DNA annealing helicase and endonuclease ZRANB3 (Zranb3), Mus musculus

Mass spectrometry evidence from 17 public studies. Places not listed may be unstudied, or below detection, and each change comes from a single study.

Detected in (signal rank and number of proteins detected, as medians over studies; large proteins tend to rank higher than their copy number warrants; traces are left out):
  IMG microglial cells	#2000 of 8300 (1 study)
  B cells	#2300 of 7500 (1 study)
  retinal progenitor cells	#3200 of 4700 (1 study)
  bone marrow-derived macrophages	#3800 of 6100 (1 study)
  Hepa 1-6 cells	#4400 of 7800 (1 study)
  embryonic stem cells	#4200 of 7200 (3 studies, 3600 to 4400)
  pluripotent stem cells	#4400 of 7000 (1 study)

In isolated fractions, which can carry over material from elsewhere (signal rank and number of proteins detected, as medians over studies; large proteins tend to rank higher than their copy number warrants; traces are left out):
  embryonic stem cells, chromatin	#2200 of 7900 (1 study)

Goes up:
  anti-CD40 + IL-4 (40 h) vs naive, in B cells purified from lymph nodes of adult C57BL/6 mice: quantified only in CD40 + IL-4 (n=3)
  anti-IgM (40 h) vs naive, in B cells purified from lymph nodes of adult C57BL/6 mice: quantified only in IgM (n=3)
  anti-IgM + anti-CD40 (40 h) vs naive, in B cells purified from lymph nodes of adult C57BL/6 mice: quantified only in IgM + CD40 (n=3)
  anti-IgM + anti-CD40 + IL-4 (40 h) vs naive, in B cells purified from lymph nodes of adult C57BL/6 mice: quantified only in IgM + CD40 + IL-4 (n=3)
  anti-IgM + IL-4 (40 h) vs naive, in B cells purified from lymph nodes of adult C57BL/6 mice: quantified only in IgM + IL-4 (n=3)
  CD3/CD28 stimulation for 48 h vs not stimulated, Foxk1 knockout, in CD8+ T cells from wild-type mice: quantified only in KO 48 h (n=4)
  mTOR inhibitor (48 h) vs untreated, in mouse E14 embryonic stem cells: 2.3x (n=3)

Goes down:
  TLR9 ligand added vs none, in wild-type B cells stimulated with anti-IgM and anti-CD40, in splenic CD23+ B cells from mice, purified and stimulated in vitro: 1.6x (n=4)
  TLR9 ligand added vs none, in Rock1 knockout B cells stimulated with anti-IgM and anti-CD40, in splenic CD23+ B cells from mice, purified and stimulated in vitro: 1.7x (n=4)
  CD3/CD28 activation for 24 h vs non-stimulated, empty vector, in primary CD4+ T cells from mice transduced with an empty vector: 2x (n=4)
  CD3/CD28 activation for 48 h vs non-stimulated, empty vector, in primary CD4+ T cells from mice transduced with an empty vector: 2.2x (n=4)
  48 h of epiblast-like cell induction vs untreated, in mouse embryonic stem cells (E14TG2a) differentiated towards epiblast-like cells: 2.6x (n=4)
  epiblast-like cells (48 h differentiation) vs naive embryonic stem cells, both wild type, in epiblast-like cells differentiated for 48 h from mouse J1 embryonic stem cells vs naive mouse J1 embryonic stem cells cultured in 2i/LIF: 3.1x (n=3)
  Pkp2 conditional knockout vs control, in right ventricle of mice: 1.3x (n=5)
  pathogenic Th2 (TSLP + anti-GITR) vs classical Th2 polarisation, in HDAC1 knockout cells, in in vitro polarised CD4+ T cells from spleen and lymph nodes of mice: 1.5x (n=4)